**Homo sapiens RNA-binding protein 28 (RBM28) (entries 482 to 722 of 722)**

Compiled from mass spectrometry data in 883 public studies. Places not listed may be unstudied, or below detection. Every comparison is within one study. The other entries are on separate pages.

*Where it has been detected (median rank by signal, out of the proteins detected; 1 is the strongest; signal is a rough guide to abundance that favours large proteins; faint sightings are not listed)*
- colon	no. 3100 of 5600 (2 studies, 2700 to 3500)
- dermal fibroblasts	no. 3100 of 5900 (5 studies, 1500 to 4000)
- aortic smooth muscle cells	no. 3000 of 5300 (1 study)
- LPS141 cells	no. 3400 of 6600 (1 study)
- intermediate monocytes	no. 2700 of 4100 (1 study)
- AC16 cells	no. 3400 of 6500 (2 studies, 2100 to 4600)
- SK-OV-3 cells	no. 2800 of 4400 (2 studies, 2200 to 3400)
- Mast97 cells	no. 4000 of 8700 (1 study)
- lung tumor	no. 3500 of 6800 (2 studies, 3000 to 3900)
- KURAMOCHI cells	no. 3100 of 5100 (1 study)
- endometrium	no. 2700 of 4000 (1 study)
- prostate cancer organoids	no. 3600 of 7100 (1 study)
- intracellular in epithelial cells (Pseudomonas aeruginosa with Homo sapiens)	no. 2800 of 4200 (1 study)
- BT40 cells	no. 3000 of 4600 (1 study)
- HK-2 cells	no. 3000 of 4600 (2 studies, 2900 to 3000)
- colorectal tumor	no. 3900 of 8000 (2 studies, 3700 to 4100)
- microglia	no. 3700 of 7200 (1 study)
- coronary artery endothelial cells	no. 3000 of 4800 (1 study)
- skin-derived mast cells	no. 2800 of 4100 (1 study)
- oral squamous cell carcinoma	no. 3000 of 4600 (1 study)
- kidney organoids	no. 2900 of 4200 (1 study)
- liver endothelial cells	no. 4100 of 8400 (1 study)
- differentiated neural progenitor cells	no. 3500 of 5900 (1 study)
- LGG275 astrocytoma cells	no. 3300 of 5300 (1 study)
- skull bone marrow	no. 3000 of 4300 (1 study)
- OPM-2 cells	no. 4200 of 8100 (1 study)
- LP-1 cells	no. 4200 of 8100 (1 study)
- craniopharyngioma	no. 3400 of 5300 (1 study)
- liver	no. 3800 of 6600 (4 studies, 2600 to 4400)
- H9 embryonic stem cells	no. 3200 of 4600 (1 study)
- exocrine pancreas	no. 3800 of 6700 (1 study)
- gingival fibroblasts (Homo sapiens with Human alphaherpesvirus 1)	no. 3400 of 5200 (1 study)
- blood outgrowth endothelial cells	no. 4300 of 8300 (1 study)
- iPSC-derived dopaminergic neurons	no. 4400 of 8800 (1 study)
- cardiac endothelial cells	no. 4300 of 8400 (1 study)
- synovial fibroblasts	no. 3700 of 6000 (1 study)
- skin organoid epidermis	no. 4000 of 7100 (1 study)
- brain organoids (Homo sapiens with Oropouche virus)	no. 3500 of 5200 (1 study)
- liver spheroids	no. 3700 of 5900 (1 study)
- kidney tubulointerstitium	no. 4100 of 6800 (1 study)
- EGI-1 cells	no. 3800 of 5800 (1 study)
- intestinal epithelial cell monolayers	no. 3700 of 5500 (1 study)
- bronchial epithelial cells (Homo sapiens with Severe acute respiratory syndrome-related coronavirus)	no. 3700 of 5400 (1 study)
- memory T cells	no. 3800 of 5500 (1 study)
- soleus muscle	no. 4000 of 5800 (1 study)
- kidney cortex	no. 4200 of 6200 (1 study)
- pancreatic islets	no. 4600 of 6900 (1 study)
- head and neck squamous cell carcinoma tumor	no. 6100 of 9200 (1 study)

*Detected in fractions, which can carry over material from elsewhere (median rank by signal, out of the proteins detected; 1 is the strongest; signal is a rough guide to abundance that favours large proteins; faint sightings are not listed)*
- Huh7 cells, nucleus	no. 110 of 4200 (1 study)
- HCT116 cells, nucleoli	no. 54 of 970 (1 study)
- HEK293T cells, microsomes	no. 180 of 6400 (1 study)
- KU812 cells, RNA-binding proteome	no. 86 of 1400 (1 study)
- RPE1 cells, chromatin	no. 170 of 4600 (1 study)
- HEK293 cells, chromatin	no. 220 of 4500 (1 study)
- HEK293 cells, polysome fractions 11-20	no. 210 of 2300 (1 study)
- fibroblasts, nucleus	no. 370 of 6600 (1 study)
- fibroblasts, nucleus (Homo sapiens with Murine respirovirus)	no. 400 of 6600 (1 study)
- HL-60 cells, nucleus	no. 180 of 1300 (1 study)
- HEK293 cells, Sarkosyl-soluble fraction	no. 310 of 3300 (1 study)
- H1299 cells, nuclear inclusions	no. 320 of 3300 (1 study)
- HEK293T cells, FUS droplets	no. 300 of 2400 (1 study)
- SK-BR-3 cells, membranes	no. 330 of 2500 (1 study)
- SiHa cells, cytoplasm	no. 310 of 2200 (1 study)
- RPE1 cells, DNA-protein cross-links	no. 320 of 2200 (1 study)
- KBM-7 cells, chromatin	no. 410 of 3200 (1 study)
- HEK293 cells, polysome fractions 9-10	no. 410 of 2900 (1 study)
- HEK293 cells, nucleoplasm	no. 440 of 3400 (1 study)
- Huh7 cells, polysomes (Homo sapiens with Poliovirus)	no. 260 of 990 (1 study)
- HAP1 cells, nucleus	no. 430 of 2400 (1 study)
- U2OS cells, chromatin	no. 590 of 4400 (2 studies, 470 to 710)
- SU-DHL-5 cells, chromatin	no. 530 of 3400 (1 study)
- foreskin fibroblasts, nucleus	no. 680 of 4500 (1 study)
- metastatic melanoma tissue, extracellular vesicles	no. 850 of 6000 (1 study)
- HCT116 cells, nucleus	no. 660 of 3100 (4 studies, 370 to 1300)
- naive pluripotent stem cells, chromatin	no. 1000 of 5600 (1 study)
- KE-37 cells, centrosomes	no. 760 of 3000 (1 study)
- HEK293F cells, nucleus	no. 1000 of 5100 (1 study)
- Huh7 cells, cytoplasm	no. 1200 of 5700 (1 study)
- MDA-MB-231 cells, nucleus	no. 1100 of 4600 (1 study)
- engineered vascular tissue, ECM-enriched extract (guanidine)	no. 1600 of 7800 (1 study)
- IMR-90 cells, insoluble fraction	no. 1800 of 7300 (1 study)
- iPSC-derived cardiac fibroblast matrix, decellularized extracellular matrix	no. 1600 of 5700 (1 study)
- fibroblasts, organelles	no. 1900 of 6700 (1 study)
- glioblastoma cells, mitochondria-associated membranes	no. 2000 of 7500 (1 study)

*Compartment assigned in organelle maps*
- nucleus	U2OS cells, NCI-H1568 cells, NCI-H1975 cells, NCI-H727 cells, Flp-In 293 cells, liver, SGBS adipocytes, SGBS preadipocytes, CFBE41o- cells

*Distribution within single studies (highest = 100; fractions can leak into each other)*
- SK-BR-3 cells 100, HCC1954 cells 56, HCC1569 cells 55, HCC1187 cells 53, down to BT-549 cells 44
- RKO cells 100, HT-29 cells 65, induced pluripotent stem cells 46
- PLB-985 cells 100, ME-1 cells 100, KG-1 cells 89, UT-7 cells 82, down to SET-2 cells 27
- G-361 cells 100, SK-MEL-3 cells 96, A375 cells 60, SH-4 cells 50, down to RPMI-7951 cells 38
- TANOUE cells 100, ALL-PO cells 83, MOLT-4 cells 75, Jurkat cells 69, down to COG-LL-402h cells 40
- KYSE-270 cells 100, SU.86.86 cells 74, TT cells 33, COR-L24 cells 21
- SK-BR-3 cells membranes 100, PNT2 cells membranes 35
- HCT116 cells 100, HEK293T cells 83, U2OS cells 56, RPE1 cells 48
- PLC/PRF/5 cells 100, HuH-1 cells 100, HuH-6 cells 81, HepG2 cells 80, down to Hep3B cells 38
- K562 cells 100, Jurkat cells 65, SK-MEL-2 cells 61, NCI-H2030 cells 46, down to LPS141 cells 29
- MIA PaCa-2 cells 100, Panc 10.05 cells 95, AsPC-1 cells 67, SW1990 cells 66, down to HPAC cells 46
- HuH-1 cells 100, PLC/PRF/5 cells 99, PH5CM-LTb1 cells 98, PH5CH-LTm cells 92, down to Hep3B cells 38
- OVSAHO cells 100, IGROV1 cells 78, ES-2 cells 69, CaOV3 cells 69, down to SK-OV-3 cells 30
- K562 cells 100, MOLM-16 cells 56, NOMO-1 cells 18
- fractions of HEK293T cells: microsomes 100, REEP5-positive ER membrane vesicles 29, whole 27
- fractions of HEK293T cells: microsomes 100, SEC61b-positive ER membrane vesicles 48, whole 42
- fractions of MDA-MB-231 cells: small extracellular vesicles 100, large extracellular vesicles 84, blebbisomes 55, motile vesicles 28

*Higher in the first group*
- CR-1-31-B (10 nM, 36 h) vs DMSO — human A375 melanoma cells — 1.6x (n=4)
- EBV infection (2 days) vs uninfected — primary B cells isolated from human peripheral blood and cultured — 1.7x (n=3)
- EBV infection (4 days) vs uninfected — primary B cells isolated from human peripheral blood and cultured — 1.4x (n=3)
- triple-negative breast tumor vs matched adjacent non-tumor tissue — surgically resected breast tissue from patients with triple-negative breast cancer — 1.5x (n=9)
- DZNep vs vehicle, mock-infected — primary normal human bronchial epithelial cells (NHBE) grown in culture — 1.6x (n=6)
- colorectal cancer tumor vs adjacent normal tissue — colon tissue from colorectal cancer patients — 1.7x (n=45)
- colorectal cancer vs adenoma — colorectal carcinoma tissue vs colorectal adenoma tissue — 1.5x (n=30)
- cysteine vs untreated — human cultured cells — 1.8x (n=3)
- neoplastic parenchyma vs histologically healthy acinar parenchyma — microdissected parenchymal regions of pancreas from pancreatic ductal adenocarcinoma patients — 1.9x (n=9)
- heat shock vs control — crude chromatin fraction of human HEK293 cells — 1.6x (n=3)
- heat shock followed by recovery vs control — crude chromatin fraction of human HEK293 cells — 1.6x (n=3)
- HCMV infection (72 h) vs mock, in wild-type cells — human HFF-1 foreskin fibroblasts — 1.5x (n=4)
- narciclasine (24 h) vs DMSO — human HMC3 microglial cells — 1.5x (n=3)
- 25 µM mitragynine (24 h) vs DMSO vehicle — human HT-29 colorectal adenocarcinoma cells — 1.7x (n=5)
- 50 µM mitragynine (24 h) vs DMSO vehicle — human HT-29 colorectal adenocarcinoma cells — 1.8x (n=5)
- poliovirus (4 h) vs mock — polysomes isolated from human Huh7 cells — 2.1x (n=3)
- Torin vs untreated, in quintuple ER-phagy receptor knockout — day-12 induced neurons derived from human H9 embryonic stem cells — 1.4x (n=3)
- iPSC 201B7 vs parental dermal fibroblasts — human induced pluripotent stem cells 201B7 vs human dermal fibroblasts HDF1388 in culture — 2.6x (n=3)
- day 7 of differentiation vs day 0 iPSCs — human Ff-I01 iPSCs differentiated into hepatocyte-like cells in 2D culture — 1.8x (n=3)
- day 9 of differentiation vs day 0 iPSCs — human Ff-I01 iPSCs differentiated into hepatocyte-like cells in 2D culture — 2.2x (n=3)
- day 11 of differentiation vs day 0 iPSCs — human Ff-I01 iPSCs differentiated into hepatocyte-like cells in 2D culture — 2.1x (n=3)
- day 13 of differentiation vs day 0 iPSCs — human Ff-I01 iPSCs differentiated into hepatocyte-like cells in 2D culture — 1.5x (n=3)
- day 17 of differentiation vs day 0 iPSCs — human Ff-I01 iPSCs differentiated into hepatocyte-like cells in 2D culture — 1.4x (n=2)
- activation for 18 h vs unstimulated — human Jurkat T cells — 2x (n=3)
- chronic BRAF-inhibitor resistant vs parental, both DMSO-treated — human K029A melanoma cells — 1.4x (n=3)
- PUM2 siRNA vs non-targeting siRNA — human KGN granulosa tumor cells — 1.6x (n=3)
- hepatocellular carcinoma tumor vs adjacent non-tumor tissue — liver tissue from patients with hepatocellular carcinoma — 2.9x (n=124)
- ALKAL2 with lorlatinib vs ALKAL2 alone, 24 h — human NB1 neuroblastoma cells — 1.4x (n=2)
- signet ring carcinoma cells vs non-cancerous epithelial cells — laser-microdissected cells from formalin-fixed prostate tissue of a patient with signet ring cell carcinoma — 1.6x (n=3)
- 12 h after enzymatic dissociation vs undissociated monolayer — human induced pluripotent stem cell-derived retinal pigment epithelium monolayers — 1.4x (n=3)
- 48 h after enzymatic dissociation vs undissociated monolayer — human induced pluripotent stem cell-derived retinal pigment epithelium monolayers — 1.5x (n=3)
- H2O2 (60 min) vs untreated — chromatin fraction of human U2OS cells — 1.8x (n=4)

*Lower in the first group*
- A922500 (DGAT1 inhibitor, 72 h) vs untreated — human A375 melanoma cells — 1.7x (n=3)
- osteogenic induction for 14 days vs growth medium (day 0), mock control cells — human ASC/TERT1 adipose-derived mesenchymal stem cells carrying an empty vector — 2.1x (n=3)
- osteogenic induction for 14 days vs growth medium (day 0), control shRNA cells — human ASC/TERT1 adipose-derived mesenchymal stem cells carrying a control shRNA vector — 1.5x (n=3)
- prototypic OROV BeAn infection vs mock — brain organoids derived from human induced pluripotent stem cells — 2x (n=3)
- BT-549 triple-negative breast cancer cells vs non-tumorigenic MCF-10A cells — human BT-549 breast cancer cells vs human MCF-10A breast epithelial cells — 2.1x (n=9)
- day 43 vs day 0 of differentiation — human cerebral organoids derived from stem cells — 1.7x (n=4)
- day 70 vs day 0 of differentiation — human cerebral organoids derived from stem cells — 1.9x (n=4)
- day 120 vs day 0 of differentiation — human cerebral organoids derived from stem cells — 1.8x (n=4)
- cortical organoids (IDMA medium) vs undifferentiated iPSCs — 10-week cortical organoids differentiated from human induced pluripotent stem cells vs human induced pluripotent stem cells (UCLiOO017-A-1 line) — 57x (n=3)
- cortical organoids (BrainPhys medium) vs undifferentiated iPSCs — 10-week cortical organoids differentiated from human induced pluripotent stem cells vs human induced pluripotent stem cells (UCLiOO017-A-1 line) — 57x (n=3)
- 14 days of differentiation (PBS) vs undifferentiated — human neural stem cells differentiated in culture for 14 days vs human neural stem cells in culture — 1.7x (n=3)
- menadione vs untreated — human DU145 prostate cancer cells — 1.7x (n=4)
- doxycycline-induced EWSR1-FLI1 knockdown vs untreated — human EW-7 Ewing sarcoma cells with doxycycline-inducible EWSR1-FLI1 shRNA — 1.5x (n=3)
- HSV-1 infection 36 h vs 0 h — human gingival fibroblasts cultured in vitro — 2x (n=3)
- HSV-1 infection 48 h vs 0 h — human gingival fibroblasts cultured in vitro — 2.1x (n=3)
- HSV-1 infection 72 h vs 0 h — human gingival fibroblasts cultured in vitro — 1.7x (n=3)
- YRDC knockdown vs control knockdown, both in high threonine medium — human GSC456 glioblastoma stem cells — 1.4x (n=4)
- TGFB1 (10 ng/mL, 48 h) vs untreated — human HCCLM3 hepatocellular carcinoma cells — 1.7x (n=3)
- doxycycline induction of GFP-TDP-43 wild type vs uninduced — human HEK-293 cells with a doxycycline-inducible GFP-TDP-43 wild type transgene — 1.6x (n=4)
- chronic heat stress 39 °C for 4 days vs 37 °C, Hsp90α knockout — human HEK293T cells — 1.7x (n=3)
- chronic heat stress 39 °C for 4 days vs 37 °C, Hsp90β knockout — human HEK293T cells — 1.6x (n=3)
- 14 days on 2D polystyrene vs day 0 — CD34-positive hematopoietic stem cells from mobilized peripheral blood of healthy donors, expanded in vitro — 1.8x (n=4)
- 14 days on 3D PDMS scaffolds vs day 0 — CD34-positive hematopoietic stem cells from mobilized peripheral blood of healthy donors, expanded in vitro — 1.9x (n=4)
- MVA infection (8 h) vs mock-infected — human HFFF-TERT telomerase-immortalised foreskin fibroblasts — 1.7x (n=2)
- MVA infection (12 h) vs mock-infected — human HFFF-TERT telomerase-immortalised foreskin fibroblasts — 2.2x (n=2)
- MVA infection (18 h) vs mock-infected — human HFFF-TERT telomerase-immortalised foreskin fibroblasts — 2.1x (n=2)
- ionizing radiation-induced senescence vs proliferating cells — human hTERT RPE-1 retinal pigment epithelial cells — 1.7x (n=4)
- day 7 vs day 0 of differentiation — human imBMEP-A immortalized bone marrow erythroid progenitor cells — 9.9x (n=8)
- Ngn2-induced neurons (18 days) vs hiPSCs — human hiPSC-derived Ngn2-induced neurons vs human hiPSCs — 2.4x (n=2)
- differentiation time point 10 vs time point 1 — human iPSC-derived NGN2-induced glutamatergic neurons — 2.4x (n=2)
- day 2 vs day 0 of neuronal differentiation — H9 human embryonic stem cells differentiating into induced neurons by NGN2 induction — 1.3x (n=2)
- day 6 vs day 0 of neuronal differentiation — H9 human embryonic stem cells differentiating into induced neurons by NGN2 induction — 1.6x (n=2)
- day 8 vs day 0 of neuronal differentiation — H9 human embryonic stem cells differentiating into induced neurons by NGN2 induction — 1.9x (n=2)
- day 10 vs day 0 of neuronal differentiation — H9 human embryonic stem cells differentiating into induced neurons by NGN2 induction — 2.1x (n=2)
- day 12 vs day 0 of neuronal differentiation — H9 human embryonic stem cells differentiating into induced neurons by NGN2 induction — 2x (n=2)
- day 7 of neuronal induction vs undifferentiated iPSCs — human iPSC-derived cells carrying doxycycline-inducible NGN2, cultured feeder-free — 2.5x (n=3)
- day 14 of neuronal induction vs undifferentiated iPSCs — human iPSC-derived cells carrying doxycycline-inducible NGN2, cultured feeder-free — 2.1x (n=3)
- 2D monolayer vs 3D enteroid, both in organoid growth medium — human enteroid-derived intestinal epithelial cell monolayers vs human 3D intestinal enteroids — 33x (n=3)
- day 60 vs day 5 of maturation, wild type — human iPSC-derived cardiomyocytes — 8.6x (n=3)
- day 60 vs day 5 of maturation, cTnC D65A mutant — human iPSC-derived cardiomyocytes — 8.8x (n=3)
- iPSC-derived endothelial cells (day 21) vs undifferentiated iPSCs — human iPSC-derived endothelial cells vs human induced pluripotent stem cells — 2.3x (n=3)
- day 17 of differentiation vs day 0 — human induced pluripotent stem cells differentiated into keratinocytes in culture — 2.6x (n=5)
- day 7 of neuronal differentiation vs undifferentiated iPSCs — human KOLF2.1J iPSCs differentiated into neurons in culture — 1.6x (n=5)
- day 10 of neuronal differentiation vs undifferentiated iPSCs — human KOLF2.1J iPSCs differentiated into neurons in culture — 3.1x (n=5)
- day 14 of neuronal differentiation vs undifferentiated iPSCs — human KOLF2.1J iPSCs differentiated into neurons in culture — 3.5x (n=5)
- day 21 of neuronal differentiation vs undifferentiated iPSCs — human KOLF2.1J iPSCs differentiated into neurons in culture — 3.7x (n=5)
- day 28 of neuronal differentiation vs undifferentiated iPSCs — human KOLF2.1J iPSCs differentiated into neurons in culture — 3.6x (n=5)
- apical-out suspension culture vs Matrigel culture, both in differentiation medium for 6 days — human jejunal enteroids derived from adult stem cells — 3.2x (n=4)
- heat shock (1 h recovery) vs mock shock — NP-40-soluble proteins of human K562 cells — 1.4x (n=3)
- heat shock (2 h recovery) vs mock shock — NP-40-soluble proteins of human K562 cells — 1.5x (n=3)
- MYLIP knockdown vs non-targeting control — lysosomes isolated by Lyso-IP from human K562 CRISPRi cells (total lysosomal extract) — 1.4x (n=3)
- ATP6V1E1 knockdown vs non-targeting control — lysosomes isolated by Lyso-IP from human K562 CRISPRi cells (total lysosomal extract) — 2.4x (n=3)
- day 15 of differentiation vs day 0, wild type — human LUHMES cells differentiated towards neurons in culture — 3.8x (n=3)
- TGF-β1 (10 days) vs untreated — human MCF10A cells — 1.4x (n=2)
- long-term estrogen deprivation vs parental regular medium — human MCF7 breast cancer cells — 1.5x (n=3)
- cisplatin-resistant vs cisplatin-sensitive — human MDA-MB-231 triple-negative breast cancer cells — 1.5x (n=3)
- cisplatin-resistant vs cisplatin-sensitive — human MDA-MB-231 triple-negative breast cancer cells — 1.6x (n=3)
- palbociclib (7 days) vs DMSO, in serum-containing medium — human MDA-MB-231 breast cancer cells — 2.5x (n=2)
- palbociclib (7 days) vs DMSO, serum-free medium for the last 24 h — human MDA-MB-231 breast cancer cells — 2x (n=3)
- MDA-MB-231 triple-negative breast cancer cells vs non-tumorigenic MCF-10A cells — human MDA-MB-231 breast cancer cells vs human MCF-10A breast epithelial cells — 2.7x (n=9)
- wheldone (1 µM, 24 h) vs DMSO — human OV231 ovarian cancer cells — 1.9x (n=3)
- wheldone (1 µM, 24 h) vs DMSO — human OV81.2 ovarian cancer cells — 1.9x (n=3)
- wheldone (1 µM, 24 h) vs DMSO — human OVCAR3 ovarian cancer cells — 1.6x (n=3)
- RMC-7977 (168 h) vs DMSO — human PANC-1 pancreatic cancer cells — 1.6x (n=3)
- day 59 duct-like organoids vs day 13 pancreatic progenitors — pancreatic cells differentiated in vitro from human embryonic stem cell line HUES8 — 1.4x (n=3)
- 5 uM brequinar (24 h) vs DMSO — human PaTu-8902 pancreatic cancer cells — 2.2x (n=3)
- 500 nM brequinar (7 days) vs DMSO — human PaTu-8902 pancreatic cancer cells — 2.4x (n=3)
- 5 uM brequinar (7 days) vs DMSO — human PaTu-8902 pancreatic cancer cells — 5x (n=3)
- 5 uM brequinar (24 h) vs DMSO — human PaTu-8988T pancreatic cancer cells — 3.4x (n=3)
- day 8 vs day 0 of neuronal induction, 2D culture — human ReNcell neural stem cells differentiated into neurons — 2x (n=2)
- day 18 vs day 0 of neuronal induction, 2D culture — human ReNcell neural stem cells differentiated into neurons — 1.9x (n=2)
- 6 h recovery vs no recovery after 1.75 mM formaldehyde, wild type — DNA-cross-linked proteins purified (PxP) from human RPE1 cells — 6.3x (n=3)
- CTCF degradation by IAA (48 h) vs untreated — human SEM B-cell acute lymphoblastic leukemia cells carrying an auxin-inducible degron on CTCF — 1.3x (n=3)
- retinoic acid (7 days) vs vehicle — human SH-SY5Y neuroblastoma cells — 1.9x (n=3)
- retinoic acid in 10% FBS for 6 days vs undifferentiated — human SH-SY5Y neuroblastoma cells — 1.7x (n=3)
- retinoic acid then retinoic acid plus TPA in 10% FBS for 6 days vs undifferentiated — human SH-SY5Y neuroblastoma cells — 1.9x (n=3)
- retinoic acid in 3% FBS for 6 days vs undifferentiated — human SH-SY5Y neuroblastoma cells — 1.9x (n=3)
- retinoic acid then retinoic acid plus TPA in 3% FBS for 6 days vs undifferentiated — human SH-SY5Y neuroblastoma cells — 1.7x (n=3)
- DON vs untreated — human U1 promonocytic cells latently infected with HIV-1 — 1.7x (n=3)
- DON plus prostratin vs untreated — human U1 promonocytic cells latently infected with HIV-1 — 1.8x (n=3)
- DON vs untreated — human U937 promonocytic cells — 1.5x (n=3)
- DON plus prostratin vs untreated — human U937 promonocytic cells — 1.6x (n=3)

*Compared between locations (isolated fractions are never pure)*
- nucleus vs cytosol, resting cells — Homo sapiens CD4+ T cells — 5.5x higher (n=3)
- nucleus vs cytoplasm in mock-infected cells — Homo sapiens cultured cells — 110x higher (n=4)
- FOXJ1-positive vs FOXJ1-negative epithelium — laser-microdissected epithelial cells from human fallopian tube lesions and high-grade serous carcinoma — 1.8x lower (n=25)
- fibroblasts vs iPSCs — Homo sapiens — 1.7x lower (n=3)
- foreskin fibroblasts vs H9 embryonic stem cells — Homo sapiens — 1.3x lower (n=3)
- nuclear fraction vs cytoplasmic fraction — Homo sapiens HEK293F cells — 11x higher (n=4)
- microsomes vs cell lysate — human HEK293T cells expressing cleavable epitope-tagged REEP5 — 3.6x higher (n=3)
- microsomes vs cell lysate — human HEK293T cells expressing cleavable epitope-tagged SEC61b — 2.3x higher (n=3)
- HT-29 cells vs iPSCs — Homo sapiens — 1.4x higher (n=3)
- HUVECs vs iPSCs — Homo sapiens — 3x lower (n=3)
- hiPS cells vs HEK293 cells, both carrying inducible KRAB-dCas9 — Homo sapiens — 2.1x lower (n=3)
- KURAMOCHI vs OVSAHO cells — Homo sapiens — 2.6x lower (n=6)
- KURAMOCHI vs CAOV3 cells — Homo sapiens — 1.8x lower (n=6)
- CD44-negative GLAST-negative oligodendrocyte-like cells vs CD44-positive GLAST-positive astrocyte-like cells — sorted cells of the IDH1-mutant astrocytoma-derived line LGG275 after growth factor withdrawal — 1.6x higher (n=3)
- liver sinusoidal endothelial cells vs hepatocytes — Homo sapiens — 2.5x higher (n=3)
- MoVes vs small EVs — extracellular vesicles from human MDA-MB-231 breast cancer cells — 3.2x lower (n=3)
- hSYN1::dTomato+ neurons vs SOX2::EGFP+ progenitors at day 40 — Homo sapiens — 1.5x lower (n=3)
- hSYN1::dTomato+ neurons vs SOX2::EGFP+ progenitors at day 60 — Homo sapiens — 1.4x lower (n=3)
- RKO cells vs iPSCs — Homo sapiens — 2.1x higher (n=3)

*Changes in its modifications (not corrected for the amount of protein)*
- K39 acetylation (Q9NW13): HDAC3 knockout with catalytically inactive HDAC3 vs wild type — human HAP1 cells — 1.5x higher (n=3)
- K505 acetylation (Q9NW13): HDAC3 knockout with catalytically inactive HDAC3 vs wild type — human HAP1 cells — 1.4x higher (n=3)
- S200 phosphorylation (Q9NW13): 30 min anti-IgM stimulation vs unstimulated, both with DMSO solvent — human BL-2 Burkitt lymphoma cells — 1.6x higher (n=2)
- S644 phosphorylation (Q9NW13): 10% serum (10 min) vs untreated — human DLD-1 cells — 6.6x higher (n=4)
- S713 phosphorylation (Q9NW13): 4 days vs 0 min of differentiation — human pluripotent stem cells differentiating into cerebral organoids — 1.8x lower (n=4)
- S713 phosphorylation (Q9NW13): 8 days vs 0 min of differentiation — human pluripotent stem cells differentiating into cerebral organoids — 1.8x lower (n=4)